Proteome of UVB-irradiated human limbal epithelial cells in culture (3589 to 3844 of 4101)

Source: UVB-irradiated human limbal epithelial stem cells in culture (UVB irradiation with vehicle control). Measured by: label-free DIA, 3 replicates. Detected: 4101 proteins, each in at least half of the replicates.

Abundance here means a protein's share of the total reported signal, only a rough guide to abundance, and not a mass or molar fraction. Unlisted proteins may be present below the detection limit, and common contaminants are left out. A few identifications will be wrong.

3589. TBC1 domain family member 10B (TBC1D10B) [Q4KMP7]	16 ppm
3590. Polypeptide N-acetylgalactosaminyltransferase 4 (GALNT4) [Q8N4A0]	16 ppm
3591. Parafibromin (CDC73) [Q6P1J9]	16 ppm
3592. Pleckstrin homology domain-containing family M member 2 (PLEKHM2) [Q8IWE5]	16 ppm
3593. GRIP and coiled-coil domain-containing protein 1 (GCC1) [Q96CN9]	16 ppm
3594. Triokinase/FMN cyclase (TKFC) [Q3LXA3]	16 ppm
3595. Ribonucleoprotein PTB-binding 1 (RAVER1) [Q8IY67]	16 ppm
3596. Thioredoxin-related transmembrane protein 4 (TMX4) [Q9H1E5]	16 ppm
3597. Heparan sulfate 2-O-sulfotransferase 1 (HS2ST1) [Q7LGA3]	16 ppm
3598. Lysine-specific demethylase 2A (KDM2A) [Q9Y2K7]	16 ppm
3599. COP9 signalosome complex subunit 8 (COPS8) [Q99627]	16 ppm
3600. Sister chromatid cohesion protein PDS5 homolog B (PDS5B) [Q9NTI5]	16 ppm
3601. Importin-8 (IPO8) [O15397]	16 ppm
3602. Dimethyladenosine transferase 1, mitochondrial (TFB1M) [Q8WVM0]	16 ppm
3603. Transmembrane protein 184B (TMEM184B) [Q9Y519]	16 ppm
3604. dCTP pyrophosphatase 1 (DCTPP1) [Q9H773]	16 ppm
3605. Phosphatidylinositol 4-phosphate 5-kinase type-1 alpha (PIP5K1A) [Q99755]	16 ppm
3606. Glycoprotein-N-acetylgalactosamine 3-beta-galactosyltransferase 1 (C1GALT1) [Q9NS00]	16 ppm
3607. GEM-interacting protein (GMIP) [Q9P107]	16 ppm
3608. DISP complex protein LRCH3 (LRCH3) [Q96II8]	16 ppm
3609. Diphthine methyl ester synthase (DPH5) [Q9H2P9]	16 ppm
3610. Exosome complex component RRP40 (EXOSC3) [Q9NQT5]	16 ppm
3611. Arf-GAP with Rho-GAP domain, ANK repeat and PH domain-containing protein 3 (ARAP3) [Q8WWN8]	16 ppm
3612. Protein virilizer homolog (VIRMA) [Q69YN4]	16 ppm
3613. 5-taurinomethyluridine-[tRNA] synthase subunit GTPB3, mitochondrial (GTPBP3) [Q969Y2]	16 ppm
3614. Signal transducing adapter molecule 1 (STAM) [Q92783]	16 ppm
3615. Unhealthy ribosome biogenesis protein 2 homolog (URB2) [Q14146]	16 ppm
3616. Suppressor of tumorigenicity 14 protein (ST14) [Q9Y5Y6]	16 ppm
3617. Transient receptor potential cation channel subfamily M member 4 (TRPM4) [Q8TD43]	16 ppm
3618. Protein CASP (CUX1) [Q13948]	16 ppm
3619. Cilia- and flagella-associated protein 251 (CFAP251) [Q8TBY9]	16 ppm
3620. Mitotic spindle assembly checkpoint protein MAD1 (MAD1L1) [Q9Y6D9]	16 ppm
3621. LanC-like protein 2 (LANCL2) [Q9NS86]	16 ppm
3622. Spatacsin (SPG11) [Q96JI7]	16 ppm
3623. Rho guanine nucleotide exchange factor 40 (ARHGEF40) [Q8TER5]	16 ppm
3624. CUGBP Elav-like family member 1 (CELF1) [Q92879]	16 ppm
3625. Signal transducing adapter molecule 2 (STAM2) [O75886]	16 ppm
3626. Membralin (TMEM259) [Q4ZIN3]	16 ppm
3627. Selenocysteine lyase (SCLY) [Q96I15]	16 ppm
3628. Serine/threonine-protein kinase A-Raf (ARAF) [P10398]	16 ppm
3629. E3 ubiquitin-protein ligase RNF123 (RNF123) [Q5XPI4]	15 ppm
3630. Coxsackievirus and adenovirus receptor (CXADR) [P78310]	15 ppm
3631. N-alpha-acetyltransferase 16, NatA auxiliary subunit (NAA16) [Q6N069]	15 ppm
3632. Peptidyl-prolyl cis-trans isomerase FKBP11 (FKBP11) [Q9NYL4]	15 ppm
3633. tRNA (guanine(27)-N(2))-dimethyltransferase (TRMT1L) [Q7Z2T5]	15 ppm
3634. 2-oxoglutarate and iron-dependent oxygenase domain-containing protein 3 (OGFOD3) [Q6PK18]	15 ppm
3635. CLIP-associating protein 2 (CLASP2) [O75122]	15 ppm
3636. Arginine-hydroxylase NDUFAF5, mitochondrial (NDUFAF5) [Q5TEU4]	15 ppm
3637. Polypeptide N-acetylgalactosaminyltransferase 14 (GALNT14) [Q96FL9]	15 ppm
3638. FERM, ARHGEF and pleckstrin domain-containing protein 2 (FARP2) [O94887]	15 ppm
3639. Uridine diphosphate glucose pyrophosphatase NUDT14 (NUDT14) [O95848]	15 ppm
3640. LisH domain-containing protein ARMC9 (ARMC9) [Q7Z3E5]	15 ppm
3641. Prolyl endopeptidase FAP (FAP) [Q12884]	15 ppm
3642. Ral GTPase-activating protein subunit beta (RALGAPB) [Q86X10]	15 ppm
3643. Serine/threonine-protein kinase MRCK gamma (CDC42BPG) [Q6DT37]	15 ppm
3644. Protein-tyrosine kinase 2-beta (PTK2B) [Q14289]	15 ppm
3645. Mannosyl-oligosaccharide 1,2-alpha-mannosidase IA (MAN1A1) [P33908]	15 ppm
3646. Merlin (NF2) [P35240]	15 ppm
3647. Translation factor GUF1, mitochondrial (GUF1) [Q8N442]	15 ppm
3648. Band 4.1-like protein 2 (EPB41L2) [O43491]	15 ppm
3649. Dimethyladenosine transferase 2, mitochondrial (TFB2M) [Q9H5Q4]	15 ppm
3650. Endoribonuclease YbeY (YBEY) [P58557]	15 ppm
3651. 1-acyl-sn-glycerol-3-phosphate acyltransferase gamma (AGPAT3) [Q9NRZ7]	15 ppm
3652. Golgi membrane protein 1 (GOLM1) [Q8NBJ4]	15 ppm
3653. Protein argonaute-3 (AGO3) [Q9H9G7]	15 ppm
3654. Peroxisomal trans-2-enoyl-CoA reductase (PECR) [Q9BY49]	15 ppm
3655. Prostasin (PRSS8) [Q16651]	15 ppm
3656. Arylamine N-acetyltransferase 1 (NAT1) [P18440]	15 ppm
3657. Solute carrier family 67 member A1 (SLC67A1) [Q96BI1]	15 ppm
3658. BLOC-2 complex member HPS6 (HPS6) [Q86YV9]	15 ppm
3659. Activin receptor type-1 (ACVR1) [Q04771]	15 ppm
3660. rRNA methyltransferase 3, mitochondrial (MRM3) [Q9HC36]	15 ppm
3661. NFX1-type zinc finger-containing protein 1 (ZNFX1) [Q9P2E3]	15 ppm
3662. Dol-P-Man:Man(5)GlcNAc(2)-PP-Dol alpha-1,3-mannosyltransferase (ALG3) [Q92685]	15 ppm
3663. Probable ATP-dependent RNA helicase DHX37 (DHX37) [Q8IY37]	15 ppm
3664. Neutral amino acid transporter A (SLC1A4) [P43007]	15 ppm
3665. Agrin (AGRN) [O00468]	15 ppm
3666. DNA ligase 3 (LIG3) [P49916]	15 ppm
3667. Structural maintenance of chromosomes protein 6 (SMC6) [Q96SB8]	15 ppm
3668. Probable ATP-dependent RNA helicase DDX28 (DDX28) [Q9NUL7]	15 ppm
3669. Plexin-B1 (PLXNB1) [O43157]	15 ppm
3670. Methylmalonic aciduria type A protein, mitochondrial (MMAA) [Q8IVH4]	15 ppm
3671. Protein FAN (NSMAF) [Q92636]	15 ppm
3672. Zinc finger CCCH domain-containing protein 7A (ZC3H7A) [Q8IWR0]	15 ppm
3673. Protein archease (ZBTB8OS) [Q8IWT0]	15 ppm
3674. Mitochondrial antiviral-signaling protein (MAVS) [Q7Z434]	15 ppm
3675. Serine racemase (SRR) [Q9GZT4]	14 ppm
3676. NADH dehydrogenase [ubiquinone] 1 subunit C2 (NDUFC2) [O95298]	14 ppm
3677. TBC1 domain family member 8B (TBC1D8B) [Q0IIM8]	14 ppm
3678. Collagen alpha-1(I) chain (COL1A1) [P02452]	14 ppm
3679. tRNA (cytosine(72)-C(5))-methyltransferase NSUN6 (NSUN6) [Q8TEA1]	14 ppm
3680. HEAT repeat-containing protein 5B (HEATR5B) [Q9P2D3]	14 ppm
3681. SLIT-ROBO Rho GTPase-activating protein 1 (SRGAP1) [Q7Z6B7]	14 ppm
3682. UDP-N-acetylglucosamine--dolichyl-phosphate N-acetylglucosaminephosphotransferase (DPAGT1) [Q9H3H5]	14 ppm
3683. Serine/threonine-protein kinase TAO2 (TAOK2) [Q9UL54]	14 ppm
3684. Tyrosine-protein phosphatase non-receptor type 2 (PTPN2) [P17706]	14 ppm
3685. Sacsin (SACS) [Q9NZJ4]	14 ppm
3686. Calcium-binding and coiled-coil domain-containing protein 1 (CALCOCO1) [Q9P1Z2]	14 ppm
3687. Integral membrane protein GPR180 (GPR180) [Q86V85]	14 ppm
3688. Ectopic P granules protein 5 homolog (EPG5) [Q9HCE0]	14 ppm
3689. Coiled-coil domain-containing protein 43 (CCDC43) [Q96MW1]	14 ppm
3690. Retinol dehydrogenase 10 (RDH10) [Q8IZV5]	14 ppm
3691. Phosphatidate phosphatase LPIN3 (LPIN3) [Q9BQK8]	14 ppm
3692. Long-chain fatty acid transport protein 1 (SLC27A1) [Q6PCB7]	14 ppm
3693. 12S rRNA N(4)-cytidine methyltransferase METTL15 (METTL15) [A6NJ78]	14 ppm
3694. c-Myc-binding protein (MYCBP) [Q99417]	14 ppm
3695. Putative pre-mRNA-splicing factor ATP-dependent RNA helicase DHX32 (DHX32) [Q7L7V1]	14 ppm
3696. Protocadherin Fat 2 (FAT2) [Q9NYQ8]	14 ppm
3697. Bromodomain-containing protein 4 (BRD4) [O60885]	14 ppm
3698. F-box/LRR-repeat protein 8 (FBXL8) [Q96CD0]	14 ppm
3699. Malonyl-CoA decarboxylase, mitochondrial (MLYCD) [O95822]	14 ppm
3700. Piezo-type mechanosensitive ion channel component 1 (PIEZO1) [Q92508]	14 ppm
3701. Dol-P-Man:Man(7)GlcNAc(2)-PP-Dol alpha-1,6-mannosyltransferase (ALG12) [Q9BV10]	14 ppm
3702. CTD nuclear envelope phosphatase 1 (CTDNEP1) [O95476]	14 ppm
3703. Dedicator of cytokinesis protein 6 (DOCK6) [Q96HP0]	14 ppm
3704. Zinc finger FYVE domain-containing protein 16 (ZFYVE16) [Q7Z3T8]	14 ppm
3705. Glucose-induced degradation protein 4 homolog (GID4) [Q8IVV7]	14 ppm
3706. 1-phosphatidylinositol 4,5-bisphosphate phosphodiesterase delta-3 (PLCD3) [Q8N3E9]	14 ppm
3707. EH domain-binding protein 1 (EHBP1) [Q8NDI1]	14 ppm
3708. Transformation/transcription domain-associated protein (TRRAP) [Q9Y4A5]	14 ppm
3709. ALS2 C-terminal-like protein (ALS2CL) [Q60I27]	14 ppm
3710. Lipid droplet assembly factor 1 (LDAF1) [Q96B96]	14 ppm
3711. Cytochrome c oxidase subunit 7A2-like, mitochondrial (COX7A2L) [O14548]	14 ppm
3712. Cytoplasmic tRNA 2-thiolation protein 1 (CTU1) [Q7Z7A3]	14 ppm
3713. La-related protein 4B (LARP4B) [Q92615]	14 ppm
3714. DNA polymerase subunit gamma-1 (POLG) [P54098]	14 ppm
3715. Carbonic anhydrase 12 (CA12) [O43570]	14 ppm
3716. Glycerol-3-phosphate acyltransferase 1, mitochondrial (GPAM) [Q9HCL2]	14 ppm
3717. Peroxisomal membrane protein 2 (PXMP2) [Q9NR77]	14 ppm
3718. Tyrosine-protein kinase receptor UFO (AXL) [P30530]	14 ppm
3719. Laminin subunit alpha-5 (LAMA5) [O15230]	14 ppm
3720. Ribosomal RNA-processing protein 7 homolog A (RRP7A) [Q9Y3A4]	13 ppm
3721. Ubiquinol-cytochrome c reductase complex assembly factor 2 (UQCC2) [Q9BRT2]	13 ppm
3722. Phosphatidylinositol 4-kinase beta (PI4KB) [Q9UBF8]	13 ppm
3723. Eukaryotic elongation factor 2 kinase (EEF2K) [O00418]	13 ppm
3724. Histone deacetylase 2 (HDAC2) [Q92769]	13 ppm
3725. Inositol 1,4,5-trisphosphate-gated calcium channel ITPR2 (ITPR2) [Q14571]	13 ppm
3726. Folylpolyglutamate synthase, mitochondrial (FPGS) [Q05932]	13 ppm
3727. Myotubularin-related protein 12 (MTMR12) [Q9C0I1]	13 ppm
3728. Disco-interacting protein 2 homolog A (DIP2A) [Q14689]	13 ppm
3729. Calcium uniporter regulatory subunit MCUb, mitochondrial (MCUB) [Q9NWR8]	13 ppm
3730. Ribosomal protein S6 kinase beta-2 (RPS6KB2) [Q9UBS0]	13 ppm
3731. Protein NYNRIN (NYNRIN) [Q9P2P1]	13 ppm
3732. Phosphatidylinositol 3,4,5-trisphosphate 5-phosphatase 2 (INPPL1) [O15357]	13 ppm
3733. Serine/threonine-protein kinase 3 (STK3) [Q13188]	13 ppm
3734. ATP-dependent RNA helicase DHX33 (DHX33) [Q9H6R0]	13 ppm
3735. Mitogen-activated protein kinase-binding protein 1 (MAPKBP1) [O60336]	13 ppm
3736. GRIP and coiled-coil domain-containing protein 2 (GCC2) [Q8IWJ2]	13 ppm
3737. Valine--tRNA ligase, mitochondrial (VARS2) [Q5ST30]	13 ppm
3738. Mediator of RNA polymerase II transcription subunit 23 (MED23) [Q9ULK4]	13 ppm
3739. Kelch-like protein 22 (KLHL22) [Q53GT1]	13 ppm
3740. A-kinase anchor protein 9 (AKAP9) [Q99996]	13 ppm
3741. Cytochrome P450 2U1 (CYP2U1) [Q7Z449]	13 ppm
3742. Kelch-like ECH-associated protein 1 (KEAP1) [Q14145]	13 ppm
3743. Post-GPI attachment to proteins factor 6 (PGAP6) [Q9HCN3]	13 ppm
3744. Antiviral innate immune response receptor RIG-I (RIGI) [O95786]	13 ppm
3745. Germinal-center associated nuclear protein (MCM3AP) [O60318]	13 ppm
3746. Sodium- and chloride-dependent creatine transporter 1 (SLC6A8) [P48029]	13 ppm
3747. tRNA-dihydrouridine(47) synthase [NAD(P)(+)]-like (DUS3L) [Q96G46]	13 ppm
3748. FHF complex subunit HOOK-interacting protein 2B (FHIP2B) [Q86V87]	13 ppm
3749. NAD(P)H oxidoreductase RTN4IP1, mitochondrial (RTN4IP1) [Q8WWV3]	13 ppm
3750. FERM, ARHGEF and pleckstrin domain-containing protein 1 (FARP1) [Q9Y4F1]	13 ppm
3751. Protein EFR3 homolog A (EFR3A) [Q14156]	13 ppm
3752. 3'-5' exoribonuclease 1 (ERI1) [Q8IV48]	13 ppm
3753. E3 ubiquitin-protein ligase HERC2 (HERC2) [O95714]	13 ppm
3754. Transforming growth factor beta-1 proprotein (TGFB1) [P01137]	13 ppm
3755. RNA polymerase II-associated factor 1 homolog (PAF1) [Q8N7H5]	13 ppm
3756. Proton-coupled zinc antiporter SLC30A5 (SLC30A5) [Q8TAD4]	13 ppm
3757. Phosphorylase b kinase regulatory subunit alpha, skeletal muscle isoform (PHKA1) [P46020]	13 ppm
3758. Transcriptional regulator QRICH1 (QRICH1) [Q2TAL8]	13 ppm
3759. Rho GTPase-activating protein 18 (ARHGAP18) [Q8N392]	12 ppm
3760. Small ribosomal subunit protein uS14m (MRPS14) [O60783]	12 ppm
3761. MARCKS-related protein (MARCKSL1) [P49006]	12 ppm
3762. CD276 antigen (CD276) [Q5ZPR3]	12 ppm
3763. Sorting nexin-7 (SNX7) [Q9UNH6]	12 ppm
3764. Probable ATP-dependent RNA helicase DDX60 (DDX60) [Q8IY21]	12 ppm
3765. Ankyrin repeat domain-containing protein 13A (ANKRD13A) [Q8IZ07]	12 ppm
3766. Palmitoyltransferase ZDHHC5 (ZDHHC5) [Q9C0B5]	12 ppm
3767. Toll-like receptor 3 (TLR3) [O15455]	12 ppm
3768. Alpha-tocopherol transfer protein-like (TTPAL) [Q9BTX7]	12 ppm
3769. Protein C-mannosyl-transferase DPY19L1 (DPY19L1) [Q2PZI1]	12 ppm
3770. Latexin (LXN) [Q9BS40]	12 ppm
3771. Vesicle transport protein USE1 (USE1) [Q9NZ43]	12 ppm
3772. Dipeptidyl peptidase 8 (DPP8) [Q6V1X1]	12 ppm
3773. Methylenetetrahydrofolate reductase (NADPH) (MTHFR) [P42898]	12 ppm
3774. Pre-mRNA-splicing factor ATP-dependent RNA helicase PRP16 (DHX38) [Q92620]	12 ppm
3775. Phosphatidylglycerophosphatase and protein-tyrosine phosphatase 1 (PTPMT1) [Q8WUK0]	12 ppm
3776. UPF0538 protein C2orf76 (C2orf76) [Q3KRA6]	12 ppm
3777. Ubiquilin-2 (UBQLN2) [Q9UHD9]	12 ppm
3778. Sestrin-2 (SESN2) [P58004]	12 ppm
3779. A-kinase anchor protein 10, mitochondrial (AKAP10) [O43572]	12 ppm
3780. ER membrane protein complex subunit 10 (EMC10) [Q5UCC4]	12 ppm
3781. SWI/SNF-related matrix-associated actin-dependent regulator of chromatin subfamily A-like protein 1 (SMARCAL1) [Q9NZC9]	12 ppm
3782. TELO2-interacting protein 1 homolog (TTI1) [O43156]	12 ppm
3783. Myotubularin-related protein 10 (MTMR10) [Q9NXD2]	12 ppm
3784. SH3 domain and tetratricopeptide repeat-containing protein 1 (SH3TC1) [Q8TE82]	12 ppm
3785. Kin of IRRE-like protein 1 (KIRREL1) [Q96J84]	12 ppm
3786. Acetyl-coenzyme A synthetase 2-like, mitochondrial (ACSS1) [Q9NUB1]	12 ppm
3787. Rho GTPase-activating protein 12 (ARHGAP12) [Q8IWW6]	12 ppm
3788. Midasin (MDN1) [Q9NU22]	12 ppm
3789. Cadherin-13 (CDH13) [P55290]	12 ppm
3790. Intraflagellar transport protein 74 homolog (IFT74) [Q96LB3]	12 ppm
3791. Dynamin-binding protein (DNMBP) [Q6XZF7]	12 ppm
3792. Actin filament-associated protein 1 (AFAP1) [Q8N556]	11 ppm
3793. Mitochondrial tRNA-specific 2-thiouridylase 1 (TRMU) [O75648]	11 ppm
3794. ATP-binding cassette sub-family B member 10, mitochondrial (ABCB10) [Q9NRK6]	11 ppm
3795. Transcription factor RelB (RELB) [Q01201]	11 ppm
3796. Ubiquitin carboxyl-terminal hydrolase 48 (USP48) [Q86UV5]	11 ppm
3797. Integrator complex subunit 4 (INTS4) [Q96HW7]	11 ppm
3798. Metalloproteinase inhibitor 1 (TIMP1) [P01033]	11 ppm
3799. [Pyruvate dehydrogenase (acetyl-transferring)] kinase isozyme 1, mitochondrial (PDK1) [Q15118]	11 ppm
3800. Golgin subfamily A member 1 (GOLGA1) [Q92805]	11 ppm
3801. Vang-like protein 2 (VANGL2) [Q9ULK5]	11 ppm
3802. Triple functional domain protein (TRIO) [O75962]	11 ppm
3803. Pogo transposable element with ZNF domain (POGZ) [Q7Z3K3]	11 ppm
3804. Atypical kinase COQ8A, mitochondrial (COQ8A) [Q8NI60]	11 ppm
3805. DDB1- and CUL4-associated factor 5 (DCAF5) [Q96JK2]	11 ppm
3806. ERI1 exoribonuclease 3 (ERI3) [O43414]	11 ppm
3807. Transcription termination factor 3, mitochondrial (MTERF3) [Q96E29]	11 ppm
3808. Transcriptional regulator ATRX (ATRX) [P46100]	11 ppm
3809. Nucleolar protein 14 (NOP14) [P78316]	11 ppm
3810. Nonsense-mediated mRNA decay factor SMG5 (SMG5) [Q9UPR3]	11 ppm
3811. Dual specificity protein kinase CLK3 (CLK3) [P49761]	11 ppm
3812. Glutamyl-tRNA(Gln) amidotransferase subunit A, mitochondrial (QRSL1) [Q9H0R6]	11 ppm
3813. Retinoid-inducible serine carboxypeptidase (SCPEP1) [Q9HB40]	11 ppm
3814. ATP-binding cassette sub-family C member 5 (ABCC5) [O15440]	11 ppm
3815. Zinc finger ZZ-type and EF-hand domain-containing protein 1 (ZZEF1) [O43149]	11 ppm
3816. Biotin--protein ligase (HLCS) [P50747]	11 ppm
3817. Protein DENND6A (DENND6A) [Q8IWF6]	11 ppm
3818. AP-5 complex subunit zeta-1 (AP5Z1) [O43299]	11 ppm
3819. Solute carrier family 12 member 2 (SLC12A2) [P55011]	11 ppm
3820. Dyslexia-associated protein KIAA0319-like protein (KIAA0319L) [Q8IZA0]	11 ppm
3821. Acyl-CoA dehydrogenase family member 10 (ACAD10) [Q6JQN1]	11 ppm
3822. Folliculin (FLCN) [Q8NFG4]	10 ppm
3823. Transmembrane emp24 domain-containing protein 1 (TMED1) [Q13445]	10 ppm
3824. Tubby-related protein 3 (TULP3) [O75386]	10 ppm
3825. Inositol hexakisphosphate and diphosphoinositol-pentakisphosphate kinase 1 (PPIP5K1) [Q6PFW1]	10 ppm
3826. N-acetyllactosaminide beta-1,3-N-acetylglucosaminyltransferase 2 (B3GNT2) [Q9NY97]	10 ppm
3827. GPI ethanolamine phosphate transferase 3, catalytic subunit (PIGO) [Q8TEQ8]	10 ppm
3828. Mediator of RNA polymerase II transcription subunit 24 (MED24) [O75448]	10 ppm
3829. Oxysterol-binding protein-related protein 5 (OSBPL5) [Q9H0X9]	10 ppm
3830. AP-4 complex subunit epsilon-1 (AP4E1) [Q9UPM8]	10 ppm
3831. Ral guanine nucleotide dissociation stimulator-like 2 (RGL2) [O15211]	10 ppm
3832. BMP-2-inducible protein kinase (BMP2K) [Q9NSY1]	10 ppm
3833. Xylulose kinase (XYLB) [O75191]	10 ppm
3834. Patatin-like phospholipase domain-containing protein 2 (PNPLA2) [Q96AD5]	9.9 ppm
3835. Kinesin-associated protein 3 (KIFAP3) [Q92845]	9.9 ppm
3836. BLOC-2 complex member HPS3 (HPS3) [Q969F9]	9.9 ppm
3837. Sphingomyelin phosphodiesterase 2 (SMPD2) [O60906]	9.9 ppm
3838. Transmembrane protein 223 (TMEM223) [A0PJW6]	9.9 ppm
3839. Probable RNA-binding protein 19 (RBM19) [Q9Y4C8]	9.8 ppm
3840. ATP-binding cassette sub-family C member 10 (ABCC10) [Q5T3U5]	9.8 ppm
3841. Tetratricopeptide repeat protein 27 (TTC27) [Q6P3X3]	9.8 ppm
3842. Arylsulfatase B (ARSB) [P15848]	9.8 ppm
3843. Syntaxin-16 (STX16) [O14662]	9.8 ppm
3844. Phosphatidate cytidylyltransferase 1 (CDS1) [Q92903]	9.8 ppm